== Ezr (Ezrin), Mus musculus (entries 1 to 282 of 565) ==

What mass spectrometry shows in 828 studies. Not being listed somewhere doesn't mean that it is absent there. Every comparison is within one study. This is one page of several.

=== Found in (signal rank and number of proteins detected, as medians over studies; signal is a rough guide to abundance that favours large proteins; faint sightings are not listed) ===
KPK cells [#20 of 3700 (1 study)]
seminal vesicle [#11 of 560 (1 study)]
KP-1 cells [#36 of 3600 (1 study)]
gastric epithelial cells [#44 of 4400 (1 study)]
splenic marginal zone B cells [#56 of 4900 (1 study)]
marginal zone B cells [#57 of 4900 (1 study)]
colonic mucus [#37 of 1500 (1 study)]
lens fiber cells [#47 of 2300 (1 study)]
lens [#59 of 3100 (2 studies, 41 to 77)]
hippocampal neurons [#99 of 8000 (1 study)]
podocytes [#83 of 5500 (2 studies, 50 to 120)]
iKras PDAC cells [#85 of 5100 (1 study)]
induced regulatory T cells [#73 of 3800 (1 study)]
distal colon [#92 of 6000 (1 study)]
alveolar type 2 cells [#78 of 3700 (1 study)]
pancreatic cancer organoids [#94 of 5100 (1 study)]
pancreatic cancer cells [#120 of 7100 (1 study)]
cortical astrocytes [#91 of 3900 (2 studies, 76 to 110)]
lung fibroblasts [#130 of 7100 (1 study)]
dendritic cells [#36 of 560 (1 study)]
neocortex [#110 of 5100 (1 study)]
glomeruli [#160 of 9700 (1 study)]
prostate [#88 of 3100 (2 studies, 76 to 100)]
proximal colon [#120 of 5900 (1 study)]
sperm [#110 of 4200 (3 studies, 72 to 330)]
kidney medullary cells [#110 of 4200 (1 study)]
cortico-hippocampal neurons [#100 of 3800 (1 study)]
naive CD4+ T cells [#98 of 3500 (4 studies, 55 to 110)]
lung tumor-derived cells [#72 of 1800 (1 study)]
activated splenocytes [#130 of 5000 (1 study)]
B cells [#140 of 6000 (3 studies, 87 to 540)]
abscess interface (Mus musculus with Staphylococcus aureus) [#93 of 2200 (1 study)]
jejunum [#130 of 4500 (4 studies, 60 to 870)]
kidney [#140 of 4800 (28 studies, middle half 110 to 230)]
MEF cells [#150 of 5100 (1 study)]
AML12 cells [#130 of 3900 (2 studies, 100 to 150)]
stomach [#180 of 7700 (3 studies, 64 to 290)]
kidney glomerulus [#200 of 8800 (1 study)]
astrocytes [#180 of 6800 (2 studies, 150 to 200)]
pluripotent stem cells [#180 of 7000 (1 study)]
kidney abscess (Mus musculus with Staphylococcus aureus) [#98 of 2100 (1 study)]
alveolar macrophages [#140 of 4000 (1 study)]
type II pneumocytes [#90 of 1600 (1 study)]
kidney tubules [#180 of 6100 (2 studies, 170 to 200)]
small intestine [#180 of 6000 (2 studies, 140 to 230)]
colon (Mus musculus with Citrobacter rodentium) [#160 of 4700 (1 study)]
cardiac endothelial cells [#110 of 2100 (1 study)]
cortical thymic epithelial cells [#140 of 2900 (1 study)]
RIL-175 cells [#110 of 1900 (1 study)]
naive CD8+ T cells [#190 of 4700 (2 studies, 150 to 220)]
CD4+ T cells [#220 of 6100 (9 studies, middle half 160 to 310)]
posterior presomitic mesoderm [#240 of 7400 (1 study)]
spleen B cells [#210 of 5900 (2 studies, 210 to 220)]
trachea [#100 of 1300 (1 study)]
cornea [#92 of 1000 (2 studies, 90 to 93)]
intestine [#230 of 6000 (4 studies, 21 to 670)]
small cell lung cancer cells [#230 of 5700 (1 study)]
EpH4 cells [#130 of 1800 (1 study)]
brain endothelial cells [#200 of 4300 (5 studies, 60 to 910)]
small intestine epithelium [#200 of 4200 (2 studies, 76 to 320)]
lung neutrophils [#190 of 4000 (2 studies, 150 to 230)]
colon epithelial cells [#210 of 4700 (5 studies, 160 to 400)]
hepatoma cells [#290 of 8600 (1 study)]
glomerulus [#200 of 4200 (5 studies, 120 to 280)]
nucleus pulposus [#210 of 4300 (1 study)]
lung tumor [#230 of 5000 (2 studies, 210 to 240)]
lymph node T cells [#270 of 7000 (1 study)]
cytotoxic T cells [#270 of 6600 (5 studies, 220 to 330)]
activated B cells [#290 of 7800 (2 studies, 230 to 350)]
cornea (Mus musculus with Homo sapiens) [#96 of 830 (1 study)]
lung [#240 of 5000 (21 studies, middle half 160 to 350)]
cortical cultures (Mus musculus with Human alphaherpesvirus 1) [#220 of 4100 (1 study)]
bone marrow neutrophils [#210 of 3700 (4 studies, 97 to 310)]
spleen [#270 of 6300 (12 studies, middle half 180 to 390)]
T cells [#250 of 5100 (4 studies, 84 to 280)]
kidney (Mus musculus with Mouse kidney parvovirus) [#160 of 2100 (1 study)]
peritoneal mast cells [#250 of 4700 (1 study)]
E0771 cells [#280 of 6000 (1 study)]
peripheral nerve [#200 of 2900 (1 study)]
Th2 cells [#310 of 7200 (2 studies, 89 to 530)]
LM3 cells [#290 of 5800 (1 study)]
intestinal organoids [#260 of 4600 (3 studies, 170 to 540)]
thymus [#340 of 7800 (3 studies, 120 to 420)]
blood basophils [#240 of 3700 (1 study)]
tenocytes [#310 of 6200 (1 study)]
saliva [#210 of 2700 (1 study)]
colon enterocytes [#150 of 1500 (1 study)]
pre-B cells [#220 of 3000 (2 studies, 150 to 280)]
kidney cortex [#170 of 1700 (2 studies, 120 to 220)]
activated T cells [#190 of 2300 (1 study)]
CD8+ T cells [#320 of 6100 (14 studies, middle half 250 to 360)]
forearm bone [#330 of 6400 (1 study)]
T-cell blasts [#260 of 4100 (1 study)]
lung adenocarcinoma cells [#310 of 5500 (1 study)]
anterior presomitic mesoderm [#360 of 7500 (1 study)]
pelvis [#330 of 6100 (1 study)]
hippocampal slice culture [#180 of 1800 (1 study)]
large intestine [#360 of 7300 (1 study)]
peritoneal exudate cells [#290 of 4700 (1 study)]
MH22a cells [#350 of 6300 (1 study)]
cortical neurons (Mus musculus with West Nile virus) [#310 of 4800 (1 study)]
bone marrow-derived dendritic cells (Mus musculus with Murine coronavirus) [#220 of 2600 (1 study)]
skin fibroblasts [#330 of 5400 (1 study)]
bone marrow pro/pre-B cells [#290 of 4200 (1 study)]
Paneth cells (Mus musculus with Salmonella enterica) [#310 of 4600 (1 study)]
spleen T cells [#270 of 3300 (1 study)]
tear fluid [#170 of 1300 (2 studies, 130 to 210)]
Paneth cells [#330 of 4600 (1 study)]
cecum [#310 of 4200 (1 study)]
cortical cultures [#250 of 2700 (2 studies, 230 to 280)]
mIMCD-3 cells [#350 of 5100 (2 studies, 270 to 430)]
colon [#290 of 3300 (12 studies, middle half 240 to 330)]
C2C12 cells [#390 of 6100 (2 studies, 280 to 500)]
blood myeloid cells [#390 of 6000 (1 study)]
mast cells [#410 of 6600 (1 study)]
intestinal dendritic cells [#120 of 580 (1 study)]
ileum (Mus musculus with Schistosoma mansoni) [#170 of 1100 (1 study)]
Th17 cells [#350 of 4600 (2 studies, 120 to 580)]
LLC cells [#380 of 5500 (1 study)]
splenic CD4+ T cells [#210 of 1700 (1 study)]
bone marrow-derived dendritic cells [#280 of 2900 (2 studies, 210 to 350)]
ileum [#210 of 1600 (3 studies, 64 to 440)]
spinal cord neural stem cells [#380 of 5400 (1 study)]
inhibitory forebrain neurons [#320 of 3800 (1 study)]
bone marrow-derived macrophages (Mus musculus with Mycobacterium avium) [#240 of 2100 (1 study)]
pancreas [#460 of 7400 (2 studies, 440 to 470)]
activated CD4+ T cells [#370 of 4600 (2 studies, 290 to 450)]
natural killer cells [#370 of 4600 (2 studies, 110 to 640)]
synovial fluid [#240 of 2000 (1 study)]
urinary catheter (Mus musculus with Enterococcus faecalis) [#65 of 140 (1 study)]
cultured microglia [#470 of 7000 (1 study)]
intestinal epithelial cells [#480 of 7300 (1 study)]
bronchoalveolar lavage fluid [#180 of 1100 (3 studies, 120 to 320)]
hematopoietic progenitor cells [#470 of 6600 (1 study)]
calvaria [#390 of 4600 (1 study)]
forepaw [#340 of 3500 (1 study)]
intestinal crypts [#360 of 3800 (2 studies, 75 to 640)]
feces (microbial community with Mus musculus) [#150 of 680 (3 studies, 110 to 320)]
somites [#520 of 7500 (1 study)]
embryonic stem cells [#430 of 4900 (26 studies, middle half 260 to 650)]
γδT17 cells [#470 of 6100 (1 study)]
CGR8 cells [#480 of 6000 (1 study)]
prefrontal cortex [#460 of 5600 (4 studies, 250 to 840)]
embryonic cerebral cortex [#490 of 6200 (2 studies, 460 to 510)]
pancreatic epithelial cells [#460 of 5400 (1 study)]
myeloid-derived suppressor cells [#120 of 340 (1 study)]
calvarial osteoblasts [#440 of 4800 (1 study)]
ovary [#520 of 6900 (2 studies, 470 to 580)]
spinal cord macrophages [#580 of 8400 (1 study)]
heart left ventricle [#410 of 4200 (5 studies, 190 to 930)]
urine [#160 of 640 (3 studies, 71 to 200)]
colon tuft cells [#180 of 830 (1 study)]
monocytic MDSCs [#280 of 1900 (1 study)]
cancer-associated fibroblasts [#490 of 5500 (1 study)]
sublingual gland [#410 of 3900 (1 study)]
skin [#340 of 2600 (4 studies, 320 to 880)]
AML cells [#510 of 5600 (1 study)]
bone marrow inflammatory monocytes [#550 of 6700 (1 study)]
reticulocytes [#300 of 2000 (1 study)]
epididymal white adipose tissue [#460 of 4600 (4 studies, 110 to 1100)]
amniotic fluid [#160 of 530 (1 study)]
colon absorptive progenitor cells [#280 of 1600 (1 study)]
gastruloids [#500 of 5000 (1 study)]
Hoxb8-FL cells [#360 of 2600 (1 study)]
CLU177 cells [#460 of 4100 (1 study)]
back skin [#430 of 3600 (1 study)]
colon crypt stem cells [#290 of 1600 (1 study)]
mammary tumor cells [#400 of 2700 (1 study)]
bone marrow monocytes [#490 of 4100 (1 study)]
renal proximal tubule cells [#350 of 2000 (1 study)]
diaphragm [#610 of 6100 (1 study)]
blood progenitor cells [#710 of 8300 (1 study)]
J774A.1 cells [#600 of 5900 (1 study)]
pericytes [#560 of 5000 (1 study)]
colon epithelium (Mus musculus with Citrobacter rodentium) [#640 of 6300 (1 study)]
lineage-negative bone marrow cells [#510 of 4000 (1 study)]
sciatic nerve [#460 of 3300 (3 studies, 150 to 610)]
B16 cells [#600 of 5600 (1 study)]
preosteoclasts [#610 of 5600 (1 study)]
Hoxb8-derived neutrophils [#510 of 3900 (1 study)]
C2C12 myoblasts [#340 of 1700 (1 study)]
neural stem cells [#510 of 3600 (4 studies, 200 to 2100)]
left atrium [#620 of 5300 (2 studies, 400 to 850)]
right atrium [#640 of 5500 (2 studies, 420 to 860)]
ML-1 cells [#720 of 7000 (1 study)]
bone marrow myeloid cells [#150 of 300 (1 study)]
Ba/F3 cells [#610 of 4900 (3 studies, 290 to 640)]
femur [#530 of 3700 (2 studies, 280 to 790)]
colon secretory progenitor cells [#300 of 1100 (1 study)]
MutuDC cells [#700 of 6400 (1 study)]
embryo head [#770 of 7400 (1 study)]
bone marrow-derived macrophages [#590 of 4300 (12 studies, middle half 410 to 1300)]
forebrain [#620 of 4700 (2 studies, 95 to 1100)]
bone marrow stromal cells [#260 of 800 (1 study)]
bone marrow [#470 of 2600 (5 studies, 180 to 660)]
embryonic fibroblasts [#640 of 4700 (25 studies, middle half 380 to 1200)]
intestinal villus [#300 of 1000 (1 study)]
Hepa 1-6 cells [#750 of 6100 (2 studies, 440 to 1100)]
NIH-3T3 cells [#690 of 4900 (7 studies, 270 to 1900)]
cortical neurons [#730 of 5200 (8 studies, middle half 550 to 1100)]
hippocampus [#660 of 4100 (46 studies, middle half 470 to 920)]
3T3-L1 adipocytes [#560 of 3000 (1 study)]
leukemia stem cells [#800 of 6100 (2 studies, 400 to 1200)]
splenic red pulp macrophages [#840 of 6400 (1 study)]
cortical GFP-negative cells [#660 of 3900 (2 studies, 550 to 770)]
suprachiasmatic nucleus [#410 of 1500 (1 study)]
fibroblasts [#850 of 6400 (2 studies, 750 to 950)]
mixed forebrain culture [#620 of 3300 (1 study)]
Hoxb8 progenitor cells [#740 of 4800 (1 study)]
reprogrammed hepatocytes [#660 of 3800 (1 study)]
ascites [#410 of 1500 (2 studies, 360 to 460)]
submandibular gland [#700 of 3900 (1 study)]
thalamus [#1100 of 8800 (1 study)]
BMA3.1A7 cells [#870 of 5500 (1 study)]
cortex [#590 of 2500 (5 studies, 200 to 1900)]
head [#900 of 5800 (1 study)]
cochlea [#420 of 1300 (1 study)]
preCFU-E bone marrow progenitors [#790 of 4400 (1 study)]
pulmonary artery smooth muscle cells [#560 of 2200 (1 study)]
cecal contents (microbial community with Mus musculus) [#510 of 1800 (1 study)]
cardiac outflow tract [#950 of 6200 (1 study)]
RAW264.7 cells (Mus musculus with Streptococcus suis) [#640 of 2800 (1 study)]
RAW264.7 cells [#870 of 5100 (4 studies, 100 to 1300)]
cerebral cortex [#820 of 4400 (16 studies, middle half 430 to 1200)]
neural retina [#990 of 6200 (2 studies, 400 to 1600)]
cardiomyocytes [#930 of 5500 (3 studies, 710 to 1100)]
feces [#400 of 990 (1 study)]
thoracic aorta [#860 of 4400 (2 studies, 190 to 1500)]
cultured hippocampal neurons [#870 of 4400 (1 study)]
preMegE bone marrow progenitors [#870 of 4200 (1 study)]
primary myoblasts [#980 of 5000 (2 studies, 970 to 980)]
C2C12 myotubes [#840 of 3700 (4 studies, 650 to 2000)]
brown adipose tissue [#1000 of 5400 (4 studies, 490 to 3200)]
frontal cortex [#1000 of 5400 (2 studies, 900 to 1100)]
Renca cells [#420 of 920 (1 study)]
cecal submucosal edema [#640 of 2100 (1 study)]
mesangial cells [#840 of 3500 (1 study)]
BV-2 cells [#1100 of 6100 (4 studies, 750 to 1400)]
circle of Willis [#900 of 4000 (1 study)]
liver-recruited macrophages [#970 of 4600 (1 study)]
glomerular endothelial cells [#920 of 4000 (1 study)]
GT1-7 cells [#890 of 3700 (1 study)]
striatum [#1000 of 4900 (10 studies, middle half 760 to 1200)]
blastocyst [#960 of 4300 (4 studies, 390 to 1200)]
heart [#900 of 3700 (32 studies, middle half 620 to 1200)]
Pfa1 embryonic fibroblasts [#790 of 2800 (1 study)]
brain [#1000 of 4400 (44 studies, middle half 650 to 1300)]
muscle satellite cells [#780 of 2700 (1 study)]
B16-F10 cells [#1300 of 7400 (1 study)]
Neuro-2a cells [#1300 of 6900 (3 studies, 1200 to 2200)]
MPC3 cells [#780 of 2500 (1 study)]
osteoclasts [#920 of 3400 (1 study)]
gonadal adipose tissue [#1300 of 6400 (1 study)]
right ventricle [#1100 of 4800 (4 studies, 550 to 1300)]
neural progenitor cells [#780 of 2400 (3 studies, 420 to 880)]
spinal cord stem cell cultures [#1100 of 4900 (1 study)]
lacrimal gland [#640 of 1500 (1 study)]
heart infarct border zone [#900 of 2900 (1 study)]
visceral adipose tissue [#1300 of 6300 (2 studies, 990 to 1700)]
nucleus accumbens [#730 of 1900 (3 studies, 710 to 1200)]
left ventricle [#1200 of 4700 (6 studies, 550 to 1500)]
TtT/GF cells [#760 of 2000 (1 study)]
Pfa1 cells [#1100 of 4100 (1 study)]
retina [#1200 of 4400 (13 studies, middle half 790 to 1400)]
intestinal smooth muscle [#540 of 960 (1 study)]
gonadal white adipocytes [#1500 of 7600 (1 study)]
liver sinusoidal endothelial cells [#1400 of 6500 (1 study)]
Hoxb8-derived macrophages [#1300 of 5100 (2 studies, 970 to 1600)]
mini-oocytes [#1400 of 6000 (1 study)]
dentate gyrus [#1100 of 3800 (2 studies, 870 to 1400)]
middle cerebral artery [#600 of 1100 (1 study)]
intestinal crypt (Paneth cell-enriched) [#590 of 1000 (1 study)]
retinal progenitor cells [#1300 of 4700 (1 study)]
tendon [#1000 of 3000 (2 studies, 80 to 2000)]
LSK hematopoietic stem and progenitor cells [#750 of 1500 (1 study)]
hematopoietic stem cells [#750 of 1500 (3 studies, 610 to 1600)]
macrophages [#1400 of 5500 (2 studies, 1100 to 1800)]
blood plasma [#820 of 1600 (2 studies, 550 to 1100)]
forebrain excitatory neurons [#1400 of 4700 (1 study)]
olfactory bulb [#1200 of 3600 (3 studies, 980 to 1800)]
cerebellum [#1400 of 4500 (10 studies, middle half 1200 to 1500)]
lung endothelial cells [#620 of 900 (1 study)]